# LNPK, Lunapark, ER junction formation factor, Chlorocebus sabaeus [A0A0D9RPU4]

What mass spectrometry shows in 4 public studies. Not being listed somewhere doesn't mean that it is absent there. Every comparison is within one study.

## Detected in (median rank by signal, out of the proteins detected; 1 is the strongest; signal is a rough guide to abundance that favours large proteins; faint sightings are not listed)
- COS-7 cells: rank 1100 of 7900 (1 study)
- Vero E6 cells: rank 1700 of 5100 (2 studies, 1400 to 2000)
- Vero E6 cells (Chlorocebus sabaeus with Severe acute respiratory syndrome coronavirus 2): rank 1900 of 4400 (3 studies, 1800 to 1900)